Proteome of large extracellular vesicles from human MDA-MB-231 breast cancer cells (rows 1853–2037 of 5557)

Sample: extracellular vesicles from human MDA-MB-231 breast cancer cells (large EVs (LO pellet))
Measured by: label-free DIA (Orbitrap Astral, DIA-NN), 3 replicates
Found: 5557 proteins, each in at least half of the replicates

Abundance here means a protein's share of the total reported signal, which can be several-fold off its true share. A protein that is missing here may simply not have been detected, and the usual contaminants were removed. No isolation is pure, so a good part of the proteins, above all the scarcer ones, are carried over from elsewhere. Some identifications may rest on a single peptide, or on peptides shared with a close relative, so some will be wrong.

Tissue factor pathway inhibitor (TFPI): 57 ppm, usual location: secreted and microsome membrane; Acyl-coenzyme A thioesterase 13 (ACOT13): 57 ppm, usual location: cytoplasm and cytosol; Transcription elongation factor SPT6 (SUPT6H): 57 ppm, usual location: nucleus; Dihydropteridine reductase (QDPR): 57 ppm; Deoxyribose-phosphate aldolase (DERA): 57 ppm, usual location: cytoplasm and cytoplasmic granule; Gamma-glutamylcyclotransferase (GGCT): 57 ppm; Large ribosomal subunit protein uL24 (RPL26): 57 ppm, usual location: cytoplasm; CAP-Gly domain-containing linker protein 1 (CLIP1): 57 ppm, usual location: cytoplasm and cytoskeleton; Protein NipSnap homolog 2 (NIPSNAP2): 56 ppm, usual location: mitochondrion; DnaJ homolog subfamily C member 9 (DNAJC9): 56 ppm, usual location: nucleus and cytoplasm; Actin-related protein 2/3 complex subunit 1A (ARPC1A): 56 ppm, usual location: cytoplasm and cytoskeleton; GMP synthase [glutamine-hydrolyzing] (GMPS): 56 ppm, usual location: cytoplasm and cytosol; Uncharacterized protein C6orf47 (C6orf47): 56 ppm; Opioid growth factor receptor (OGFR): 56 ppm, usual location: cytoplasm and nucleus; Cytochrome b-c1 complex subunit 6, mitochondrial (UQCRH): 56 ppm, usual location: mitochondrion; Syntaxin-3 (STX3): 56 ppm, usual location: apical cell membrane and nucleus; Density-regulated protein (DENR): 56 ppm, usual location: cytoplasm; Hydroxymethylglutaryl-CoA synthase, cytoplasmic (HMGCS1): 56 ppm, usual location: cytoplasm; Acyl-coenzyme A thioesterase 1 (ACOT1): 56 ppm, usual location: cytoplasm and cytosol.
Omega-amidase NIT2 (NIT2): 56 ppm, usual location: cytoplasm; COP9 signalosome complex subunit 2 (COPS2): 56 ppm, usual location: cytoplasm and nucleus; Beta-1,4-galactosyltransferase 1 (B4GALT1): 56 ppm, usual location: Golgi and cell membrane; Large ribosomal subunit protein mL37 (MRPL37): 56 ppm, usual location: mitochondrion; Exostosin-2 (EXT2): 56 ppm, usual location: Golgi and endoplasmic reticulum; Transcriptional regulator protein Pur-beta (PURB): 56 ppm, usual location: nucleus; Amidophosphoribosyltransferase (PPAT): 56 ppm; Acyl-CoA-binding protein (DBI): 55 ppm, usual location: endoplasmic reticulum and Golgi; Succinate dehydrogenase cytochrome b560 subunit, mitochondrial (SDHC): 55 ppm, usual location: mitochondrion; AP-3 complex subunit beta-1 (AP3B1): 55 ppm, usual location: cytoplasmic vesicle and clathrin-coated vesicle membrane; Phosphatidate cytidylyltransferase 2 (CDS2): 55 ppm, usual location: endoplasmic reticulum; Clathrin interactor 1 (CLINT1): 55 ppm, usual location: cytoplasm and perinuclear region; Mitochondrial potassium channel ATP-binding subunit (ABCB8): 55 ppm, usual location: mitochondrion; Serine incorporator 3 (SERINC3): 55 ppm, usual location: cell membrane and Golgi; Transmembrane protein 87B (TMEM87B): 55 ppm, usual location: Golgi; Dipeptidyl peptidase 1 (CTSC): 55 ppm, usual location: lysosome; Serpin B6 (SERPINB6): 55 ppm, usual location: cytoplasm; Structural maintenance of chromosomes protein 1A (SMC1A): 55 ppm, usual location: nucleus and chromosome; Afadin (AFDN): 55 ppm, usual location: cell junction and adherens junction.
Importin-9 (IPO9): 55 ppm, usual location: cytoplasm and nucleus; Eukaryotic initiation factor 4A-III (EIF4A3): 55 ppm, usual location: nucleus and cytoplasm; Grancalcin (GCA): 55 ppm, usual location: cytoplasm and cytoplasmic granule membrane; Asparagine--tRNA ligase, cytoplasmic (NARS1): 55 ppm, usual location: cytoplasm; Transmembrane protein 41B (TMEM41B): 55 ppm, usual location: endoplasmic reticulum and endomembrane system; Myosin-10 (MYH10): 55 ppm, usual location: cell projection and lamellipodium; Methylosome protein WDR77 (WDR77): 55 ppm, usual location: nucleus and cytoplasm; Golgi SNAP receptor complex member 1 (GOSR1): 55 ppm, usual location: Golgi; Proteasome subunit beta type-2 (PSMB2): 55 ppm, usual location: cytoplasm and nucleus; ATP-binding cassette sub-family B member 6 (ABCB6): 54 ppm, usual location: cell membrane and mitochondrion; Succinate--CoA ligase [GDP-forming] subunit beta, mitochondrial (SUCLG2): 54 ppm, usual location: mitochondrion; BOS complex subunit TMEM147 (TMEM147): 54 ppm, usual location: endoplasmic reticulum and nucleus; ER lumen protein-retaining receptor 3 (KDELR3): 54 ppm, usual location: endoplasmic reticulum and Golgi; Succinate dehydrogenase [ubiquinone] cytochrome b small subunit, mitochondrial (SDHD): 54 ppm, usual location: mitochondrion; Testican-2 (SPOCK2): 54 ppm, usual location: secreted and extracellular space; Ubiquitin-like protein ISG15 (ISG15): 54 ppm, usual location: cytoplasm and secreted; Multifunctional protein CAD (CAD): 54 ppm, usual location: cytoplasm and nucleus; Transmembrane protein 181 (TMEM181): 54 ppm, usual location: membrane; Phosphatidylglycerophosphatase and protein-tyrosine phosphatase 1 (PTPMT1): 54 ppm, usual location: mitochondrion.
Protein DOP1B (DOP1B): 54 ppm, usual location: early endosome membrane and Golgi; Rab3 GTPase-activating protein non-catalytic subunit (RAB3GAP2): 54 ppm, usual location: cytoplasm and endoplasmic reticulum; Tripeptidyl-peptidase 2 (TPP2): 54 ppm, usual location: cytoplasm and nucleus; Bifunctional methylenetetrahydrofolate dehydrogenase/cyclohydrolase, mitochondrial (MTHFD2): 54 ppm, usual location: mitochondrion; Small ribosomal subunit protein uS7m (MRPS7): 54 ppm, usual location: mitochondrion; X-ray repair cross-complementing protein 5 (XRCC5): 54 ppm, usual location: nucleus and nucleolus; Dyslexia-associated protein KIAA0319-like protein (KIAA0319L): 54 ppm, usual location: cytoplasmic granule membrane and Golgi; Prefoldin subunit 4 (PFDN4): 54 ppm, usual location: nucleus and cytoplasm; Ubiquitin-conjugating enzyme E2 Q1 (UBE2Q1): 54 ppm, usual location: nucleus and cell projection; Mitotic checkpoint protein BUB3 (BUB3): 54 ppm, usual location: nucleus and chromosome; Myristoylated alanine-rich C-kinase substrate (MARCKS): 54 ppm, usual location: cell membrane and cytoplasm; Transmembrane protein 138 (TMEM138): 54 ppm, usual location: vacuole and cell projection; Kin of IRRE-like protein 3 (KIRREL3): 54 ppm, usual location: cell membrane and secreted; Protein PALS2 (PALS2): 54 ppm, usual location: membrane; N-acetylmuramoyl-L-alanine amidase (PGLYRP2): 54 ppm, usual location: secreted and membrane; Cytochrome c oxidase subunit 7A2-like, mitochondrial (COX7A2L): 53 ppm, usual location: mitochondrion; Rab GTPase-binding effector protein 1 (RABEP1): 53 ppm, usual location: cytoplasm and early endosome; Large ribosomal subunit protein uL23m (MRPL23): 53 ppm, usual location: mitochondrion; Retinoid-inducible serine carboxypeptidase (SCPEP1): 53 ppm, usual location: secreted.
Exocyst complex component 4 (EXOC4): 53 ppm, usual location: midbody and midbody ring; Isochorismatase domain-containing protein 1 (ISOC1): 53 ppm; Cholinephosphotransferase 1 (CHPT1): 53 ppm, usual location: Golgi; Choline-phosphate cytidylyltransferase A (PCYT1A): 53 ppm, usual location: cytoplasm and cytosol; Colorectal mutant cancer protein (MCC): 53 ppm, usual location: cell membrane and cell projection; Long-chain-fatty-acid--CoA ligase 5 (ACSL5): 53 ppm, usual location: mitochondrion and endoplasmic reticulum; Small ribosomal subunit protein mS37 (CHCHD1): 53 ppm, seen in 2 of 3, usual location: mitochondrion and nucleus; Lysophospholipid acyltransferase 5 (LPCAT3): 53 ppm, usual location: endoplasmic reticulum; Inner nuclear membrane protein Man1 (LEMD3): 53 ppm, usual location: nucleus; NADH dehydrogenase [ubiquinone] 1 beta subcomplex subunit 5, mitochondrial (NDUFB5): 53 ppm, usual location: mitochondrion; 26S proteasome regulatory subunit 6B (PSMC4): 53 ppm, usual location: cytoplasm and nucleus; Inactive C-alpha-formylglycine-generating enzyme 2 (SUMF2): 53 ppm, usual location: endoplasmic reticulum; Glutamate-rich WD repeat-containing protein 1 (GRWD1): 53 ppm, usual location: nucleus and nucleolus; UDP-glucuronic acid decarboxylase 1 (UXS1): 53 ppm, usual location: Golgi; Mitochondrial potassium channel (CCDC51): 52 ppm, usual location: mitochondrion; Laminin subunit beta-3 (LAMB3): 52 ppm, usual location: secreted and extracellular space; Metalloproteinase inhibitor 1 (TIMP1): 52 ppm, usual location: secreted; Peptidyl-prolyl cis-trans isomerase F, mitochondrial (PPIF): 52 ppm, usual location: mitochondrion; Large ribosomal subunit protein uL14 (RPL23): 52 ppm, usual location: cytoplasm.
von Willebrand factor A domain-containing protein 8 (VWA8): 52 ppm, usual location: mitochondrion and peroxisome; Interleukin-6 receptor subunit beta (IL6ST): 52 ppm, usual location: cell membrane and secreted; Protein MAL2 (MAL2): 52 ppm, usual location: cell membrane and apical cell membrane; ATP synthase F(0) complex subunit j, mitochondrial (ATP5MJ): 52 ppm, usual location: mitochondrion; Vitamin K-dependent gamma-carboxylase (GGCX): 52 ppm, usual location: endoplasmic reticulum; Protein FAM241B (FAM241B): 52 ppm, usual location: membrane; Type 1 phosphatidylinositol 4,5-bisphosphate 4-phosphatase (PIP4P1): 52 ppm, usual location: late endosome membrane and lysosome; Inactive rhomboid protein 2 (RHBDF2): 52 ppm, usual location: endoplasmic reticulum and cell membrane; Lysophosphatidylcholine acyltransferase 1 (LPCAT1): 52 ppm, usual location: endoplasmic reticulum and Golgi; Transmembrane protein 256 (TMEM256): 52 ppm, usual location: membrane; 26S proteasome non-ATPase regulatory subunit 1 (PSMD1): 52 ppm; U1 small nuclear ribonucleoprotein A (SNRPA): 52 ppm, seen in 2 of 3, usual location: nucleus; Bifunctional heparan sulfate N-deacetylase/N-sulfotransferase 2 (NDST2): 52 ppm, usual location: Golgi; Transmembrane protein 92 (TMEM92): 52 ppm, usual location: membrane; Condensin complex subunit 1 (NCAPD2): 52 ppm, usual location: nucleus and cytoplasm; ER membrane protein complex subunit 4 (EMC4): 52 ppm, usual location: endoplasmic reticulum; Epithelial cell adhesion molecule (EPCAM): 52 ppm, usual location: lateral cell membrane and cell junction; Eukaryotic initiation factor 4A-II (EIF4A2): 51 ppm; Splicing factor, proline- and glutamine-rich (SFPQ): 51 ppm, usual location: nucleus and cytoplasm.
Gap junction alpha-1 protein (GJA1): 51 ppm, usual location: cell membrane and cell junction; Derlin-2 (DERL2): 51 ppm, usual location: endoplasmic reticulum; E3 ubiquitin-protein ligase UBR2 (UBR2): 51 ppm, usual location: nucleus and chromosome; Beta-1,4-glucuronyltransferase 1 (B4GAT1): 51 ppm, usual location: Golgi; Retinol dehydrogenase 13 (RDH13): 51 ppm, usual location: mitochondrion; NIF3-like protein 1 (NIF3L1): 51 ppm, usual location: cytoplasm and nucleus; UDP-N-acetylhexosamine pyrophosphorylase (UAP1): 51 ppm, usual location: cytoplasm and cytosol; Transmembrane protein 128 (TMEM128): 51 ppm, usual location: membrane; Protein canopy homolog 3 (CNPY3): 51 ppm, usual location: endoplasmic reticulum; Serum amyloid A-4 protein (SAA4): 51 ppm, usual location: secreted; Mitochondrial fission process protein 1 (MTFP1): 51 ppm, usual location: mitochondrion; SID1 transmembrane family member 2 (SIDT2): 51 ppm, usual location: lysosome and cell membrane; Metal transporter CNNM4 (CNNM4): 51 ppm, usual location: cell membrane; Golgi pH regulator A (GPR89A): 51 ppm, usual location: Golgi; Peptidyl-prolyl cis-trans isomerase C (PPIC): 51 ppm, usual location: cytoplasm; Clathrin light chain B (CLTB): 51 ppm, usual location: cytoplasmic vesicle membrane and membrane; Keratinocyte-associated transmembrane protein 2 (KCT2): 51 ppm, usual location: membrane; Protein tyrosine phosphatase type IVA 1 (PTP4A1): 51 ppm, usual location: cell membrane and early endosome; Pentraxin-related protein PTX3 (PTX3): 51 ppm, usual location: secreted.
Ubiquitin-fold modifier 1 (UFM1): 51 ppm, usual location: nucleus and cytoplasm; Scaffold attachment factor B1 (SAFB): 51 ppm, usual location: nucleus; Transmembrane protein 11, mitochondrial (TMEM11): 51 ppm, usual location: mitochondrion; 3-hydroxyisobutyryl-CoA hydrolase, mitochondrial (HIBCH): 50 ppm, usual location: mitochondrion; 26S proteasome non-ATPase regulatory subunit 12 (PSMD12): 50 ppm; Short-chain specific acyl-CoA dehydrogenase, mitochondrial (ACADS): 50 ppm, usual location: mitochondrion; ATP synthase F(1) complex subunit delta, mitochondrial (ATP5F1D): 50 ppm, usual location: mitochondrion; Ubiquitin-conjugating enzyme E2 variant 3 (UEVLD): 50 ppm; Ras-related protein Rab-32 (RAB32): 50 ppm, usual location: mitochondrion and cytoplasmic vesicle; Syntaxin-6 (STX6): 50 ppm, usual location: Golgi and recycling endosome membrane; NADH dehydrogenase [ubiquinone] 1 alpha subcomplex assembly factor 2 (NDUFAF2): 50 ppm, usual location: mitochondrion; Transport and Golgi organization protein 1 homolog (MIA3): 50 ppm, usual location: endoplasmic reticulum; Biliverdin reductase A (BLVRA): 50 ppm, usual location: cytoplasm and cytosol; Antigen peptide transporter 2 (TAP2): 50 ppm, usual location: endoplasmic reticulum; Serine/threonine-protein phosphatase 2A 55 kDa regulatory subunit B alpha isoform (PPP2R2A): 50 ppm; Putative ATP-dependent RNA helicase DHX57 (DHX57): 50 ppm; ATP-dependent RNA helicase SUPV3L1, mitochondrial (SUPV3L1): 50 ppm, usual location: nucleus and mitochondrion; Probable RNA-binding protein EIF1AD (EIF1AD): 50 ppm, usual location: nucleus; FAS-associated factor 2 (FAF2): 50 ppm, usual location: cytoplasm and lipid droplet.
Protein scribble homolog (SCRIB): 50 ppm, usual location: cell membrane and cell junction; GTPase-activating protein and VPS9 domain-containing protein 1 (GAPVD1): 50 ppm, usual location: membrane and endosome; UL16-binding protein 2 (ULBP2): 49 ppm, usual location: cell membrane and endoplasmic reticulum; Nuclear pore membrane glycoprotein 210 (NUP210): 49 ppm, usual location: nucleus and nuclear pore complex; Major facilitator superfamily domain-containing protein 8 (MFSD8): 49 ppm, usual location: endosome membrane and lysosome; C-Jun-amino-terminal kinase-interacting protein 4 (SPAG9): 49 ppm, usual location: cytoplasm and perinuclear region; Serine/threonine-protein phosphatase 2A 56 kDa regulatory subunit delta isoform (PPP2R5D): 49 ppm, usual location: cytoplasm and nucleus; Cysteine and glycine-rich protein 1 (CSRP1): 49 ppm, usual location: nucleus; m-AAA protease-interacting protein 1, mitochondrial (MAIP1): 49 ppm, usual location: mitochondrion; Enhancer of rudimentary homolog (ERH): 49 ppm, usual location: nucleus; Pseudouridylate synthase 1 homolog (PUS1): 49 ppm, usual location: mitochondrion and nucleus; Signal peptidase complex catalytic subunit SEC11C (SEC11C): 49 ppm, usual location: endoplasmic reticulum; 26S proteasome regulatory subunit 8 (PSMC5): 49 ppm, usual location: cytoplasm and nucleus; Proton-coupled zinc antiporter SLC30A5 (SLC30A5): 49 ppm, usual location: Golgi and cytoplasmic vesicle; Casein kinase II subunit alpha' (CSNK2A2): 49 ppm, usual location: nucleus and cytoplasm; Large neutral amino acids transporter small subunit 3 (SLC43A1): 49 ppm, usual location: cell membrane and apical cell membrane; Lamin-B2 (LMNB2): 49 ppm, usual location: nucleus; Piezo-type mechanosensitive ion channel component 1 (PIEZO1): 49 ppm, usual location: endoplasmic reticulum and cell membrane; AP-2 complex subunit alpha-2 (AP2A2): 49 ppm, usual location: cell membrane and membrane.
Vesicle transport protein SEC20 (BNIP1): 49 ppm, usual location: endoplasmic reticulum and mitochondrion; Amine oxidase [flavin-containing] A (MAOA): 49 ppm, usual location: mitochondrion; Protein S100-A2 (S100A2): 49 ppm; Glutathione S-transferase Mu 3 (GSTM3): 49 ppm, usual location: cytoplasm; Diablo IAP-binding mitochondrial protein (DIABLO): 49 ppm, usual location: mitochondrion and cytoplasm; Phosphatidylcholine:ceramide cholinephosphotransferase 2 (SGMS2): 49 ppm, usual location: cell membrane and Golgi; Neuronal growth regulator 1 (NEGR1): 49 ppm, usual location: cell membrane; DNA repair protein XRCC1 (XRCC1): 48 ppm, usual location: nucleus and chromosome; Sorbitol dehydrogenase (SORD): 48 ppm, usual location: mitochondrion and cell projection; CDP-diacylglycerol--inositol 3-phosphatidyltransferase (CDIPT): 48 ppm, usual location: endoplasmic reticulum and cell membrane; Neudesin (NENF): 48 ppm, usual location: secreted and extracellular space; Chromobox protein homolog 1 (CBX1): 48 ppm, usual location: nucleus; Voltage-gated hydrogen channel 1 (HVCN1): 48 ppm, usual location: cell membrane and apical cell membrane; Dynamin-binding protein (DNMBP): 48 ppm, usual location: cytoplasm and Golgi.